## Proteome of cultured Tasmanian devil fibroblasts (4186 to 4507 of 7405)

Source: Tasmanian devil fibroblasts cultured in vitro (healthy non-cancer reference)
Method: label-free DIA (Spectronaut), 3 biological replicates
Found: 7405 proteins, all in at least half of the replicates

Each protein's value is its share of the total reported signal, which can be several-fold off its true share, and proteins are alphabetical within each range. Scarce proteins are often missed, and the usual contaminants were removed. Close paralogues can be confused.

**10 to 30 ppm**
Uncharacterized protein (A0A7N4NMH5)
Uncharacterized protein (A0A7N4NND9)
Menin (A0A7N4NUS4)
Chorein N-terminal domain-containing protein (A0A7N4PGV6)
RING-type domain-containing protein (A0A7N4PW43)
Abraxas 2, BRISC complex subunit (ABRAXAS2)
1-aminocyclopropane-1-carboxylate synthase homolog (inactive) (ACCS)
Adhesion G-protein coupled receptor G1 (ADGRG1)
Activity dependent neuroprotector homeobox (ADNP)
ArfGAP with FG repeats 2 (AGFG2)
non-specific serine/threonine protein kinase (AKT2)
Multifunctional fusion protein (ALDH4A1)
Anaphase promoting complex subunit 1 (ANAPC1)
Amyloid beta precursor protein binding family B member 1 (APBB1)
Rho GTPase activating protein 5 (ARHGAP5)
RBR-type E3 ubiquitin transferase (ARIH2)
Anti-silencing function 1A histone chaperone (ASF1A)
Argininosuccinate lyase (ASL)
Phospholipid-transporting ATPase (ATP9A)
AVL9 cell migration associated (AVL9)
Beta-secretase 1 (BACE1)
Brain-specific angiogenesis inhibitor 1-associated protein 2 (BAIAP2)
BRCA2 and CDKN1A-interacting protein (BCCIP)
t-SNARE coiled-coil homology domain-containing protein (BET1)
Biorientation of chromosomes in cell division 1 like 1 (BOD1L1)
BLOC-1 related complex subunit 6 (BORCS6)
Beta-transducin repeat containing E3 ubiquitin protein ligase (BTRC)
BUD23 rRNA methyltransferase and ribosome maturation factor (BUD23)
CR032 protein (C1H18orf32)
CE022 protein (C1H5orf22)
Chromosome 5 open reading frame 15 (C5orf15)
calcium/calmodulin-dependent protein kinase (CAMK2D)
Calmodulin regulated spectrin associated protein family member 2 (CAMSAP2)
Calpain 5 (CAPN5)
Coiled-coil domain containing 12 (CCDC12)
Coiled-coil domain containing 127 (CCDC127)
Cyclin-H (CCNH)
Cyclin L1 (CCNL1)
CD99 molecule like 2 (CD99L2)
Cell division cycle 23 (CDC23)
CDC42 effector protein 1 (CDC42EP1)
Cadherin 11 (CDH11)
Cyclin dependent kinase 17 (CDK17)
Cyclin dependent kinase 2 (CDK2)
tRNA-t(6)A37 methylthiotransferase (CDKAL1)
Cell adhesion associated, oncogene regulated (CDON)
Craniofacial development protein 1 (CFDP1)
Coiled-coil-helix-coiled-coil-helix domain containing 6 (CHCHD6)
DNA helicase (CHD2)
Chimaerin (CHN1)
Hexosyltransferase (CHPF2)
Transcription factor CBF/NF-Y/archaeal histone domain-containing protein (CHRAC1)
Chloride channel protein (CLCN3)
Chloride channel protein (CLCN7)
C-X9-C motif containing 4 (CMC4)
Calponin (CNN1)
Crystallin lambda 1 (CRYL1)
Cysteine sulfinic acid decarboxylase (CSAD)
Chitobiase (CTBS)
CTD small phosphatase like 2 (CTDSPL2)
Cytoplasmic tRNA 2-thiolation protein 1 (CTU1)
Spliceosome-associated protein CWC15 homolog (CWC15)
D-2-hydroxyglutarate dehydrogenase (D2HGDH)
Dishevelled associated activator of morphogenesis 2 (DAAM2)
DAB adaptor protein 2 (DAB2)
Dystroglycan 1 (DAG1)
DDB1 and CUL4 associated factor 15 (DCAF15)
CMP/dCMP-type deaminase domain-containing protein (DCTD)
Doublecortin (DCX)
RNA helicase (DDX20)
DET1 partner of COP1 E3 ubiquitin ligase (DET1)
Death inducer-obliterator 1 (DIDO1)
Cilia and flagella associated protein 61 (DNAAF9)
DnaJ heat shock protein family (Hsp40) member C11 (DNAJC11)
DnaJ heat shock protein family (Hsp40) member C21 (DNAJC21)
Docking protein 1 (DOK1)
UDP-N-acetylglucosamine--dolichyl-phosphate N-acetylglucosaminephosphotransferase (DPAGT1)
Protein DPCD (DPCD)
2-(3-amino-3-carboxypropyl)histidine synthase subunit 1 (DPH1)
2-(3-amino-3-carboxypropyl)histidine synthase subunit 2 (DPH2)
Dihydropyrimidinase like 4 (DPYSL4)
Dymeclin (DYM)
Ethylmalonyl-CoA decarboxylase 1 (ECHDC1)
Exo/endonuclease G (EXOG)
Eyes absent homolog (EYA3)
Fumarylacetoacetate hydrolase domain containing 1 (FAHD1)
FA complementation group I (FANCI)
F-box and WD repeat domain containing 12 (FBXW12)
FCF1 rRNA-processing protein (FCF1)
Ig-like domain-containing protein (FCGR2B)
F-BAR domain only protein 2 (FCHO2)
Fibroblast growth factor receptor like 1 (FGFRL1)
peptidylprolyl isomerase (FKBP14)
FLVCR heme transporter 1 (FLVCR1)
Formin like 2 (FMNL2)
Formin binding protein 4 (FNBP4)
FOS like 2, AP-1 transcription factor subunit (FOSL2)
FUN14 domain containing 2 (FUNDC2)
Uncharacterized protein (G3VG02)
Glucose-6-phosphatase (G6PC3)
Aldose 1-epimerase (GALM)
GATA zinc finger domain containing 2A (GATAD2A)
Gem nuclear organelle associated protein 4 (GEMIN4)
Gem nuclear organelle associated protein 5 (GEMIN5)
Glucocorticoid modulatory element binding protein 1 (GMEB1)
Glucocorticoid modulatory element binding protein 2 (GMEB2)
G protein subunit alpha o1 (GNAO1)
Glycerol-3-phosphate acyltransferase 1, mitochondrial (GPAM)
Glycerol-3-phosphate acyltransferase 4 (GPAT4)
General transcription factor IIH subunit 4 (GTF2H4)
GTP-binding protein 8 (GTPBP8)
Glucoside xylosyltransferase 1 (GXYLT1)
Uncharacterized protein (HAUS3)
HCLS1-associated protein X-1 (HAX1)
Hedgehog acyltransferase (HHAT)
Histidine triad nucleotide binding protein 2 (HINT2)
Histone chaperone domain-containing protein (HIRIP3)
hydroxymethylbilane synthase (HMBS)
Insulin like growth factor 2 mRNA binding protein 2 (IGF2BP2)
Inner centromere protein (INCENP)
Integrator complex subunit 10 (INTS10)
Integrator complex subunit 4 (INTS4)
Integrin beta (ITGB2)
Inositol-tetrakisphosphate 1-kinase (ITPK1)
Tyrosine-protein kinase (JAK1)
JunB proto-oncogene, AP-1 transcription factor subunit (JUNB)
JunD proto-oncogene, AP-1 transcription factor subunit (JUND)
Multifunctional fusion protein (KATNAL1)
Potassium channel tetramerization domain containing 12 (KCTD12)
ER lumen protein-retaining receptor (KDELR3)
Lysine-specific demethylase (KDM3B)
PDZ domain-containing protein (KIAA1614)
Kinesin family member 20B (KIF20B)
Kinesin family member 4A (KIF4A)
Ig-like domain-containing protein (KIRREL1)
Kelch like family member 40 (KLHL40)
Kelch like family member 41 (KLHL41)
Kelch like family member 42 (KLHL42)
RNA polymerase-associated protein LEO1 (LEO1)
Galectin (LGALSL)
DNA ligase (LIG3)
EF-hand domain-containing protein (LOC100913611)
Golgi pH regulator (LOC100915258)
NADH dehydrogenase [ubiquinone] flavoprotein 3, mitochondrial (LOC100919666)
Caspase family p20 domain-containing protein (LOC100927532)
LRAT domain-containing protein (LOC100932477)
Protein FAM50A (LOC100932742)
Transcription initiation factor IIF subunit alpha (LOC116420772)
LDL receptor related protein 5 (LRP5)
Leucine rich repeat containing 20 (LRRC20)
E3 ubiquitin-protein ligase listerin (LTN1)
alpha-mannosidase (MAN2C1)
Mitogen-activated protein kinase kinase kinase 7 (MAP3K7)
MBD domain-containing protein (MBD3)
Metallo-beta-lactamase domain-containing protein 1 (MBLAC1)
Metallo-beta-lactamase domain-containing protein (MBLAC2)
MCL1 apoptosis regulator, BCL2 family member (MCL1)
Calcium uniporter regulatory subunit MCUb (MCUB)
Mediator of RNA polymerase II transcription subunit 1 (MED1)
Mediator of RNA polymerase II transcription subunit 14 (MED14)
Mediator of RNA polymerase II transcription subunit 15 (MED15)
Mediator of RNA polymerase II transcription subunit 25 (MED25)
Myocyte enhancer factor 2D (MEF2D)
RNA methyltransferase (MEPCE)
U6 small nuclear RNA (adenine-(43)-N(6))-methyltransferase (METTL16)
MIA SH3 domain ER export factor 2 (MIA2)
GATOR complex protein MIO zinc-ribbon like domain-containing protein (MIOS)
Mitochondrial ribosomal protein L18 (MRPL18)
Mitochondrial ribosomal protein L38 (MRPL38)
Mitochondrial ribosomal protein L41 (MRPL41)
Mitochondrial ribosomal protein L55 (MRPL55)
Small ribosomal subunit protein mS40 (MRPS18B)
Mitochondrial ribosomal protein S24 (MRPS24)
Mitochondrial translational initiation factor 2 (MTIF2)
Methionine synthase (MTR)
RCR-type E3 ubiquitin transferase (MYCBP2)
Myeloid differentiation primary response protein MyD88 (MYD88)
Myelin expression factor 2 (MYEF2)
Myosin heavy chain 14 (MYH14)
N-alpha-acetyltransferase 16, NatA auxiliary subunit (NAA16)
Nibrin (NBN)
Nuclear cap-binding protein subunit 3 (NCBP3)
NudE neurodevelopment protein 1 (NDE1)
Protein arginine methyltransferase NDUFAF7 (NDUFAF7)
Ig-like domain-containing protein (NECTIN2)
Negative elongation factor E (NELFE)
NFKB inhibitor epsilon (NFKBIE)
Neuroguidin (NGDN)
Nidogen 2 (NID2)
Notchless protein homolog 1 (NLE1)
DM10 domain-containing protein (NME7)
Nucleolar complex protein 3 homolog (NOC3L)
N-acetylneuraminate pyruvate lyase (NPL)
Nuclear receptor subfamily 2 group F member 6 (NR2F6)
Neuropilin (NRP2)
Nudix hydrolase domain-containing protein (NUDT16)
diphosphoinositol-polyphosphate diphosphatase (NUDT3)
Nuclear VCP like (NVL)
Phosphofurin acidic cluster sorting protein 2 (PACS2)
PAK1 interacting protein 1 (PAK1IP1)
Pantothenate kinase 2 (PANK2)
PCI domain-containing protein 2 (PCID2)
Peptide deformylase (PDF)
Peroxisomal ATPase PEX1 (PEX1)
Peroxisomal biogenesis factor 11 gamma (PEX11G)
Peroxisomal membrane protein PEX13 (PEX13)
Phosphoglucomutase 2 like 1 (PGM2L1)
Polyhomeotic homolog 2 (PHC2)
PHD finger protein 14 (PHF14)
phosphorylase kinase (PHKG2)
Pleckstrin homology like domain family B member 2 (PHLDB2)
Phosphoinositide-3-kinase regulatory subunit 3 (PIK3R3)
PBX/knotted 1 homeobox 2 (PKNOX2)
Serine/threonine-protein kinase PLK (PLK1)
Partner of NOB1 homolog (PNO1)
DNA polymerase delta interacting protein 3 (POLDIP3)
Protein O-linked-mannose beta-1,4-N-acetylglucosaminyltransferase 2 (POMGNT2)
PPIase cyclophilin-type domain-containing protein (PPIL2)
Protein kinase C (PRKCA)
ribonuclease P (PRORP)
Polypyrimidine tract binding protein 2 (PTBP2)
Phosphatidylserine synthase (PTDSS1)
Phosphatidylinositol 3,4,5-trisphosphate 3-phosphatase and dual-specificity protein phosphatase PTEN (PTEN)
Uncharacterized protein (PTPN13)
Tyrosine-protein phosphatase non-receptor type (PTPN2)
protein-tyrosine-phosphatase (PTPRG)
Queuine tRNA-ribosyltransferase catalytic subunit 1 (QTRT1)
R3H domain and coiled-coil containing 1 like (R3HCC1L)
R3H domain-containing protein (R3HDM4)
Ras-related protein Rab (RAB32)
RAB9A, member RAS oncogene family (RAB9A)
Rap associating with DIL domain (RADIL)
Ral GTPase activating protein catalytic subunit alpha 2 (RALGAPA2)
Ras association domain family member 1 (RASSF1)
RRM domain-containing protein (RBM19)
RNA binding motif protein 24 (RBM24)
RNA binding motif protein 28 (RBM28)
RNA binding motif protein 7 (RBM7)
Retinol dehydrogenase 13 (RDH13)
Amine oxidase domain-containing protein (RETSAT)
Protein RFT1 homolog (RFT1)
Rab interacting lysosomal protein like 2 (RILPL2)
Receptor interacting serine/threonine kinase 1 (RIPK1)
Ribonuclease H2 subunit C (RNASEH2C)
RING-type domain-containing protein (RNF121)
RING-type E3 ubiquitin transferase (RNF123)
Ribonuclease P/MRP subunit p25 like (RPP25L)
Ribonuclease P/MRP subunit p40 (RPP40)
Ribosomal protein S6 kinase (RPS6KA5)
Remodeling and spacing factor 1 (RSF1)
Reticulon 4 interacting protein 1 (RTN4IP1)
SAM and SH3 domain containing 1 (SASH1)
Fatty acid hydroxylase domain-containing protein (SC5D)
Protein kinase domain-containing protein (SCYL2)
Succinate dehydrogenase assembly factor 2, mitochondrial (SDHAF2)
Short chain dehydrogenase/reductase family 16C member 5 (SDR16C5)
Short chain dehydrogenase/reductase family 39U member 1 (SDR39U1)
Septin (SEPTIN10)
Serine incorporator 1 (SERINC1)
Scm like with four mbt domains 2 (SFMBT2)
Serum/glucocorticoid regulated kinase family member 3 (SGK3)
Small glutamine rich tetratricopeptide repeat co-chaperone beta (SGTB)
SH3 domain binding protein 2 (SH3BP2)
SH3 domain binding protein 4 (SH3BP4)
Phosphate transporter (SLC20A1)
Solute carrier family 29 member 1 (Augustine blood group) (SLC29A1)
Solute carrier family 35 member B1 (SLC35B1)
Solute carrier family 38 member 10 (SLC38A10)
Solute carrier family 39 member 7 (SLC39A7)
Solute carrier family 4 member 1 adaptor protein (SLC4A1AP)
Schlafen AlbA-2 domain-containing protein (SLFN11)
Mothers against decapentaplegic homolog (SMAD1)
Nonsense-mediated mRNA decay factor (SMG5)
SNARE-associated protein Snapin (SNAPIN)
Sortilin related VPS10 domain containing receptor 2 (SORCS2)
Spermatogenesis associated 5 (SPATA5)
Spermatogenesis associated serine rich 2 (SPATS2)
Calponin-homology (CH) domain-containing protein (SPECC1)
ST3 beta-galactoside alpha-2,3-sialyltransferase 4 (ST3GAL4)
StAR related lipid transfer domain containing 7 (STARD7)
Signal transducer and activator of transcription (STAT2)
Stonin-1 (STON1)
ATP-dependent RNA helicase SUPV3L1, mitochondrial (SUPV3L1)
SUZ domain-containing protein 1 (SZRD1)
Phosphatidate cytidylyltransferase, mitochondrial (TAMM41)
BHLH domain-containing protein (TCF12)
Transcription factor AP-2-alpha (TFAP2A)
Transforming growth factor beta (TGFB2)
receptor protein serine/threonine kinase (TGFBR1)
Mitochondrial import inner membrane translocase subunit (TIMM10B)
Mitochondrial import inner membrane translocase subunit TIM17 (TIMM17B)
Transmembrane 7 superfamily member 2 (TM7SF2)
Translation machinery-associated protein 16 (TMA16)
Transmembrane protein 126A (TMEM126A)
Transmembrane protein 128 (TMEM128)
Transmembrane protein 259 (TMEM259)
Transmembrane protein 39A (TMEM39A)
TNF receptor superfamily member 21 (TNFRSF21)
Transformation/transcription domain associated protein (TRRAP)
Tetratricopeptide repeat domain 7B (TTC7B)
Thioredoxin-like protein (TXNL4A)
thioredoxin-disulfide reductase (TXNRD3)
Ubiquitin conjugation factor E4 (UBE4B)
Unc-93 homolog B1, TLR signaling regulator (UNC93B1)
UTP14C small subunit processome component (UTP14A)
Vang-like protein (VANGL1)
Vasorin (VASN)
Enoyl reductase (ER) domain-containing protein (VAT1L)
WASH complex subunit 3 (WASHC3)
WD repeat domain 70 (WDR70)
WD repeat domain 75 (WDR75)
Protein Wnt (WNT5A)
E3 ubiquitin-protein ligase (WWP1)
X-linked inhibitor of apoptosis (XIAP)
Exportin 4 (XPO4)
Carbohydrate deacetylase (YDJC)
Ubiquitin thioesterase OTU (YOD1)
Zinc finger C2HC-type containing 1A (ZC2HC1A)
Palmitoyltransferase (ZDHHC20)
Palmitoyltransferase (ZDHHC5)
Zinc finger MIZ-type containing 1 (ZMIZ1)
Zinc finger HIT-type containing 2 (ZNHIT2)